# PC 20:0_22:6

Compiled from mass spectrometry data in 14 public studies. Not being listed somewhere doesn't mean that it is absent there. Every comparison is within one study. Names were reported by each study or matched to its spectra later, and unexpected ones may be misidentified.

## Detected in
liver (Mus musculus); 5 studies
heart (Mus musculus); 2 studies
skeletal muscle (Danio rerio); 1 study
MCF-7 cells (Homo sapiens); 1 study
liver tumor (Mus musculus); 1 study
blood serum (Mus musculus); 1 study
CD8+ T cells (Mus musculus); 1 study
spleen (Myotis lucifugus); 1 study
spleen (Myotis lucifugus with Pseudogymnoascus destructans); 1 study
white adipose tissue (Myotis lucifugus); 1 study

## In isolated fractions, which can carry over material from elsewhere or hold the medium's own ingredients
heart, mitochondria (Mus musculus); 1 study

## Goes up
adipose tissue of wild-caught male Mozambique tilapia from Loskop Dam | pansteatitis vs healthy, in males | 2.7-fold (n=9)

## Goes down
liver of adult male mice | chronic 10% CCl4 vs olive oil control | 3.8-fold (n=6)
liver tumors of male Alb-Cre mice aged 18 months vs livers of male Alb-Cre mice aged 18 months | SART1 knockout liver tumors vs wild type liver, at 18 months | 5-fold (n=3)